**Chaetomium thermophilum CTHT_0057650, Glucose-6-phosphate 1-dehydrogenase**

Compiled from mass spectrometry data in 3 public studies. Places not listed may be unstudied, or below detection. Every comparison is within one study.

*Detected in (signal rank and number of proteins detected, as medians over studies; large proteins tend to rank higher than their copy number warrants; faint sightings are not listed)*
- mycelium [no. 190 of 3700 (1 study)]
- cultured cells [no. 570 of 5000 (1 study)]

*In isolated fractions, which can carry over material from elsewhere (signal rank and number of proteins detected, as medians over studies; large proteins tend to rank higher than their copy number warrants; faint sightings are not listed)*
- cultured cells, high-molecular-weight SEC fractions [no. 870 of 3000 (1 study)]